Negative-mode metabolites of colonic mucosa from unstressed conventional mice

Colonic mucosal scrapings from adult male conventionally raised C57BL/6J mice that had not been stressed were extracted with methanol and analysed by reversed-phase LC-MS in negative ion mode. This mode favours acidic molecules such as fatty acids, bile acids, organic acids and sulfated or glucuronidated conjugates.

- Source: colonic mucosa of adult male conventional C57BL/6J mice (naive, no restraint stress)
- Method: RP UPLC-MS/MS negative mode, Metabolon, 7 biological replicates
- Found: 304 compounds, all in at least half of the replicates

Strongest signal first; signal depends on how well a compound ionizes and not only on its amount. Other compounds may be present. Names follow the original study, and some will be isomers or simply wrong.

- Oleic acid or Vaccenic acid
- Linoleic acid
- Palmitic acid
- Stearic acid
- Arachidonic acid
- FA 20:3
- Palmitoleic acid
- MG 18:1
- MG 18:2
- DHA
- LPS 18:0 (tentative)
- FA 20:2
- MG 20:4
- FA 22:4
- Malic acid
- Myristic acid
- MG 20:3
- FA 20:1
- Taurine
- MG 16:0
- FA 18:3
- FA 22:5
- MG 16:1 (tentative)
- FA 17:0
- Deoxycholic acid
- FA 17:1
- LPG 16:0 (tentative)
- EPA
- Pentadecanoic acid
- Citric acid
- Hypoxanthine
- LPI 18:0
- Inosine
- LPE 18:0 (tentative)
- FA 22:3 (tentative)
- LPC 16:0 (tentative)
- FA 20:0
- FA 12:0
- FA 19:1
- FA 22:1
- LPS 18:1
- Uridine
- 10-Hydroxystearic acid
- LPI 16:0
- beta-Muricholic acid
- MG 18:3
- FA 10:0
- Pyroglutamic acid
- FA 14:1
- FA 16:2
- MG 20:3 (tentative)
- Histidine
- Dehydroascorbic acid
- Nonadecanoic acid
- MG 14:0
- 3-Phenylpropanoic acid
- Behenic acid (tentative)
- LPG 18:2 (tentative)
- Butyric acid or Isobutyric acid
- FA 15:0
- Valine
- FA 22:2
- Phosphoethanolamine
- 2-Hydroxypalmitic acid
- FA 24:6
- Sedoheptulose 7-phosphate
- LPG 18:1 (tentative)
- Sulfate (tentative)
- MG 22:6
- LPG 18:0
- FA 12:1
- MG 17:1 (tentative)
- LPI 20:4 (tentative)
- LPI 18:1
- 2-Hydroxynervonic acid (tentative)
- Cholic acid
- Linoleoyl ethanolamide
- UMP
- MG 20:5 (tentative)
- 2-Hydroxystearic acid
- 2-Hydroxybehenic acid
- 13-HODE or 9-HODE
- Uric acid
- Nervonic acid (tentative)
- Aconitic acid
- 3-(3-Hydroxyphenyl)propionic acid
- Oxalic acid
- 2-Hydroxyarachidic acid (tentative)
- Taurocholic acid
- Enterolactone
- LPS 16:0 (tentative)
- Guanosine
- Glycerol
- Hexose diphosphate
- 3-Dehydrodeoxycholic acid
- N-Acetyltaurine
- Pyrraline
- Undecanoic acid
- 12-Ketolithocholic acid
- Palmitoyl ethanolamide
- MG 15:0
- Lithocholic acid
- Phenol sulfate
- FA 19:0
- Adenylosuccinic acid
- N-Acetylthreonine
- LPI 18:2 (tentative)
- N-Acetylmethionine
- Tartronic acid
- 1,5-Anhydroglucitol
- Ursocholic acid
- Octadecenedioic acid
- 4-Pyridoxic acid
- FA 8:0
- N6-Succinyladenosine
- alpha-Muricholic acid
- 3-(3-Hydroxyphenyl)propionic acid sulfate
- FAD
- Stearidonic acid
- MG 22:6 (tentative)
- LPC 16:1 (tentative)
- FA 14:2 (tentative)
- Tauromuricholic acid
- LPA 18:0
- 5-Hydroxytryptophol
- LPA 16:0
- CoA-glutathione (tentative)
- 12,13-DiHOME
- 7-Ketodeoxycholic acid
- Azelaic acid
- 3-Hydroxyoleic acid (tentative)
- LPS 18:2 (tentative)
- 2-Aminophenol sulfate
- Cholic acid sulfate
- Equol
- Pseudouridine
- 16-Hydroxypalmitic acid
- Catechol sulfate
- Valeric acid
- AMP
- Hippuric acid
- MG 17:0
- Benzoic acid
- Taurodeoxycholic acid
- FA 6:0
- UDP-glucuronic acid
- 4-Methyl-2-oxopentanoic acid
- ADP-ribose
- 3-Hydroxystearic acid
- 3-Hydroxyhexanoic acid
- 2-Oxindole-3-acetic acid
- Indoxyl sulfate
- 3-Phosphoglyceric acid
- N-delta-Acetylornithine
- N-Arachidonoyltaurine
- Suberic acid
- 3-Methyl-2-oxopentanoic acid
- 1-Carboxyethylvaline
- Isovaleric acid
- 2-Hydroxysebacic acid
- N-Oleoyltaurine
- 9,10-DiHOME
- N-Linoleoyltaurine (tentative)
- Phenol glucuronide
- 12-HHTrE
- N-Acetylleucine
- Enterolactone sulfate
- N-Stearoyltaurine
- N-Palmitoyltaurine
- Dihydroferulic acid
- LPA 18:2 (tentative)
- 3'-AMP
- Enterodiol
- S-Adenosylhomocysteine
- FMN
- Taurocyamine
- Thymidine
- 4-Hydroxyphenylacetic acid
- Adenosine 3',5'-diphosphate
- N-Palmitoylglycine
- p-Cresol glucuronide (tentative)
- 6-Oxolithocholic acid
- 4-Acetamidobenzoic acid
- 6-beta-Hydroxylithocholic acid
- Xanthosine
- 1-Carboxyethylleucine
- NAD+
- Daidzein
- Equol sulfate
- N-Formylmethionine
- Thymine
- FA 7:0
- Phenylacetylglycine
- Hyocholic acid
- Prostaglandin E2
- 2'-UMP (tentative)
- S-Methylglutathione
- 3-Hydroxyoctanoic acid
- 25-Hydroxycholesterol sulfate
- 5,6-Dihydrouridine
- N-Acetylphenylalanine
- 3-Hydroxydecanoic acid
- N-Acetylvaline
- 1-Carboxyethylphenylalanine
- p-Cresol sulfate
- Hexadecanedioic acid
- N-Linoleoylglycine
- Genistein
- Prostaglandin F2alpha
- Phenylacetic acid
- 2,6-Dihydroxybenzoic acid
- N-Acetylpyrraline
- FA 16:1;DC (tentative)
- Cytidine 2',3'-cyclic phosphate
- Indoleacetic acid
- Uridine 2',3'-cyclic phosphate
- Dehydrolithocholic acid
- 2'-GMP (tentative)
- ADP
- Indolepropionic acid
- Ethyl glucuronide
- Kynurenic acid
- UDP
- 3'-GMP
- 2'-Deoxyuridine
- FA 12:1;DC (tentative)
- 8-Hydroxyoctanoic acid
- 1-Kestose
- Phosphopantetheine
- N-Acetylisoleucine
- 6-Keto-prostaglandin F1alpha
- Isovalerylglycine
- 4-Hydroxybenzoic acid
- 2-Methylcitric acid or Homocitric acid
- beta-Citrylglutamic acid
- GpU
- 6-Oxopiperidine-2-carboxylic acid
- Pyridoxal 5'-phosphate
- FA 10:1
- I-Urobilinogen
- Isoleucylglycine
- 4-Hydroxyphenylpyruvic acid
- Ferulic acid
- 3-(4-Hydroxyphenyl)propionic acid
- S-(1,2-Dicarboxyethyl)glutathione
- 4-Methylcatechol sulfate
- N-Acetyltryptophan
- 1-Carboxyethylisoleucine
- dAMP
- N-Acetyltyrosine
- C-Glycosyltryptophan
- N-Butyrylleucine
- Chenodeoxycholic acid sulfate
- 5,6-Dihydrouracil
- Hydroquinone sulfate
- 5-Methyluridine
- Tyrosylglycine
- Phenyllactic acid
- 2'-Deoxyinosine
- 2-Hydroxy-3-methylvaleric acid
- 12-Dehydrocholic acid
- GpC
- Carnosine
- Taurochenodeoxycholic acid
- Cinnamoylglycine
- N-Formylphenylalanine
- Valylglycine
- Gentisic acid
- N-Butyrylphenylalanine
- 3-Hydroxysebacic acid
- Butyrylglycine
- O-Sulfotyrosine
- Catechol glucuronide
- Ethyl beta-glucopyranoside
- 1-Carboxyethyltyrosine
- 3-Dehydrocholic acid
- Equol glucuronide
- Ethyl alpha-glucopyranoside
- Indole-3-carboxylic acid
- Hexanoylglycine
- Isobutyrylglycine
- TMP
- 2-Hydroxydecanoic acid
- UpU
- Biopterin
- Octadecadienedioic acid (tentative)
- CpU (tentative)
- 3-(4-Hydroxyphenyl)lactic acid
- Phosphoenolpyruvic acid
- 3-Hydroxypyridine sulfate
- Pterin
- 4-Hydroxyphenylacetic acid sulfate
- N6-Carbamoylthreonyladenosine
- Tauroursodeoxycholic acid
- Dihydroferulic acid sulfate
- 4-Acetylcatechol sulfate
- Glycocholic acid
- Naringenin
- 5-Methyltetrahydrofolic acid
- Threonylphenylalanine
- Deoxyguanosine
- 2'-O-Methyluridine
- UpC (tentative)
- CoA

Free long-chain fatty acids and monoacylglycerols give the strongest signals, partly because they ionize readily in negative mode. Products of gut bacteria are present, including the secondary bile acid deoxycholic acid and the lignan and isoflavone metabolites enterolactone and equol.